# Mus musculus Rpp25l, Ribonuclease P protein subunit p25-like protein

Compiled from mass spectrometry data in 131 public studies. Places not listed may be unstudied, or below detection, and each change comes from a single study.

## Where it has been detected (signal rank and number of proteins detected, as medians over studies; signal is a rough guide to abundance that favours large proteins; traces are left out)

- bone marrow inflammatory monocytes	#1700 of 6700 (1 study)
- pancreatic epithelial cells	#1700 of 5400 (1 study)
- cancer-associated fibroblasts	#1800 of 5500 (1 study)
- IMG microglial cells	#2300 of 7700 (2 studies, 1900 to 2700)
- mIMCD3 cells	#2000 of 5400 (1 study)
- BMA3.1A7 cells	#2000 of 5500 (1 study)
- pancreatic cancer cells	#2600 of 7100 (1 study)
- RAW264.7 cells	#2500 of 6200 (1 study)
- C2C12 myotubes	#2400 of 5300 (2 studies, 1600 to 3200)
- pancreas	#2900 of 7400 (2 studies, 2700 to 3000)
- Pfa1 cells	#2100 of 4100 (1 study)
- mast cells	#2800 of 6600 (1 study)
- immortalized bone marrow-derived macrophages	#2400 of 5100 (3 studies, 1800 to 3000)
- CD4+ T cells	#2900 of 7200 (4 studies, 2800 to 4900)
- Neuro-2a cells	#2900 of 7200 (2 studies, 2200 to 3700)
- primary hepatocytes	#2500 of 4900 (2 studies, 2200 to 2700)
- J774A.1 cells	#2700 of 5900 (1 study)
- intestinal crypts	#2300 of 3800 (2 studies, 2100 to 2400)
- intestine	#3400 of 7800 (2 studies, 3300 to 3500)
- Th2 cells	#3300 of 7200 (2 studies, 3200 to 3400)
- CGR8 cells	#3000 of 6000 (1 study)
- hematopoietic progenitor cells	#3100 of 6600 (1 study)
- Hepa 1-6 cells	#3000 of 6100 (2 studies, 1700 to 4300)
- spinal cord stem cell cultures	#3400 of 7700 (1 study)
- MEF cells	#2800 of 5100 (1 study)
- T cells	#3400 of 7400 (1 study)
- CD8+ T cells	#3300 of 6800 (9 studies, middle half 2700 to 3700)
- neocortex	#2900 of 5100 (1 study)
- small cell lung cancer cells	#3100 of 5700 (1 study)
- muscle stem cells	#3400 of 6900 (1 study)
- brown adipose tissue	#3400 of 7000 (2 studies, 2600 to 4300)
- fibroblasts	#3700 of 7900 (1 study)
- blood progenitor cells	#3800 of 8300 (1 study)
- LM3 cells	#3200 of 5800 (1 study)
- spermatogonia	#3300 of 5900 (2 studies, 3000 to 3700)
- sublingual gland	#2700 of 3900 (1 study)
- hepatocytes	#3100 of 5300 (2 studies, 2400 to 3800)
- thymus	#3900 of 7900 (2 studies, 3800 to 4100)
- spermatocytes	#3700 of 7000 (1 study)
- embryonic fibroblasts	#3700 of 6900 (11 studies, middle half 2200 to 4000)
- liver	#3600 of 6400 (20 studies, middle half 3300 to 4300)
- subcutaneous adipose tissue	#4200 of 8700 (1 study)
- spleen	#4100 of 8200 (6 studies, 3200 to 5200)
- NIH-3T3 cells	#3700 of 6800 (1 study)
- testis	#4300 of 8900 (2 studies, 3500 to 5100)
- Paneth cells (Mus musculus with Salmonella enterica)	#3100 of 4600 (1 study)
- BV-2 cells	#3600 of 6200 (3 studies, 3200 to 3800)
- bone marrow-derived macrophages	#3700 of 6500 (3 studies, 2900 to 5500)
- somites	#4100 of 7500 (1 study)
- visceral adipose tissue	#4400 of 8700 (1 study)
- N9 microglia	#3800 of 6300 (1 study)
- immortalized macrophages	#3400 of 4900 (1 study)
- ML-1 cells	#4100 of 7000 (1 study)
- kidney	#4300 of 7500 (2 studies, 3200 to 5400)
- ovary	#4400 of 7900 (1 study)
- embryonic cerebral cortex	#3700 of 5300 (1 study)
- cytotoxic T cells	#4100 of 6400 (2 studies, 3700 to 4400)
- hepatoma cells	#4700 of 8600 (1 study)
- peritoneal macrophages	#4200 of 6800 (1 study)
- anterior presomitic mesoderm	#4400 of 7500 (1 study)
- pluripotent stem cells	#4300 of 7000 (1 study)
- colon	#4900 of 8800 (3 studies, 4500 to 5100)
- posterior presomitic mesoderm	#4500 of 7400 (1 study)
- embryonic stem cells	#4400 of 6800 (5 studies, 2000 to 4500)
- B cells	#4400 of 6800 (2 studies, 4200 to 4600)
- skeletal muscle	#4600 of 7500 (2 studies, 4100 to 5200)
- cultured microglia	#4500 of 7000 (1 study)
- stomach	#4800 of 8000 (2 studies, 4300 to 5400)
- lung	#5300 of 8400 (3 studies, 4800 to 5600)
- kidney glomerulus	#5400 of 8800 (1 study)
- hippocampal neurons	#5200 of 8000 (1 study)
- primary neurons	#5600 of 9200 (1 study)
- spinal cord macrophages	#5600 of 8400 (1 study)

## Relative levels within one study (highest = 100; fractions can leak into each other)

- blastocyst 100, morula 40

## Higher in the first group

- Cmtr1 conditional knockout vs control — naive CD4 T cells from mouse lymph nodes, FACS sorted and activated for 20 h on plate-bound anti-CD3 and anti-CD28 — 1.4× (n=4)
- activated vs naive — primary B cells from mouse lymph nodes — 1.7× (n=3)
- LPS and IL-4 (24 h) vs naive — CD19+ B cells sorted from lymph nodes of adult C57BL/6 mice — 1.7× (n=3)
- anti-IgM + anti-CD40 (40 h) vs naive — B cells purified from lymph nodes of adult C57BL/6 mice — 1.8× (n=3)
- anti-IgM + anti-CD40 + IL-4 (40 h) vs naive — B cells purified from lymph nodes of adult C57BL/6 mice — 1.6× (n=3)
- wild-type C. rodentium-attached cells (6 dpi) vs uninfected — EpCAM+ colonic epithelial cells sorted from distal colon of C57BL/6 mice — 1.3× (n=3)
- CRM12 C. rodentium-attached cells (6 dpi) vs uninfected — EpCAM+ colonic epithelial cells sorted from distal colon of C57BL/6 mice — 1.3× (n=3)
- 24 h of epiblast-like cell induction vs untreated — mouse embryonic stem cells (E14TG2a) differentiated towards epiblast-like cells — 2.3× (n=4)
- 48 h of epiblast-like cell induction vs untreated — mouse embryonic stem cells (E14TG2a) differentiated towards epiblast-like cells — 2.9× (n=4)
- 72 h of epiblast-like cell induction vs untreated — mouse embryonic stem cells (E14TG2a) differentiated towards epiblast-like cells — 2.8× (n=4)
- epiblast-like cells (48 h differentiation) vs naive embryonic stem cells, both wild type — epiblast-like cells differentiated for 48 h from mouse J1 embryonic stem cells vs naive mouse J1 embryonic stem cells cultured in 2i/LIF — 3.8× (n=3)
- 120 h vs 0 h — mouse embryonic stem cell-derived gastruloids — 1.6× (n=3)
- hepatocyte Tsc1 knockout with RagA GTP vs wild type — livers of adult female mice after 24 h fasting — 1.3× (n=4)
- advanced NASH (fibrotic) vs normal — liver of mice — 1.6× (n=8)

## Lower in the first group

- sorafenib vs DMSO — C2C12 mouse myotubes — quantified only in DMSO control (n=3)
- differentiated enterocyte-like state (Wnt inhibition with IWP-2) vs crypt-like state (Wnt stimulation with CHIR99021) — mini-gut organoids grown from mouse Lgr5+ intestinal stem cells in Matrigel — 1.7× (n=3)
- differentiated (Wnt inhibition, IWP-2) vs crypt-like (Wnt stimulation, CHIR99021) — mini-gut organoids grown in Matrigel from mouse Lgr5+ intestinal stem cells — 1.7× (n=3)
- 4 weeks vs 1 week of age — kidney of C57BL/6J mice — 1.8× (n=10)
- osmotic stress (sucrose 450 mosm/L, 24 h) vs control medium, both mock transfected — mouse embryonic fibroblast (MEF) cells — 1.7× (n=5)
- IFN-γ activation vs resting — phagosomes isolated from RAW264.7 mouse macrophages — 2.8× (n=3)
- LPS vs untreated, in ROSA control knockout cells — RAW264.7-Dox-Cas9 mouse macrophage cells with Cas9 induced by doxycycline — 1.9× (n=3)
- early pachytene vs zygotene spermatocytes — sorted male germ cells from mouse testis — 1.6× (n=3)

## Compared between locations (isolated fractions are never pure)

- kidney vs liver, ZT4 — Mus musculus nuclear extract — 2.3× lower (n=3)
- kidney vs liver, ZT7 — Mus musculus nuclear extract — 2.2× lower (n=3)
- kidney vs liver, ZT10 — Mus musculus nuclear extract — 2.5× lower (n=3)
- lung vs liver, ZT7 — Mus musculus nuclear extract — 2.8× lower (n=3)
- nucleus vs cytosol — mouse neural stem cells — 1.8× lower (n=4)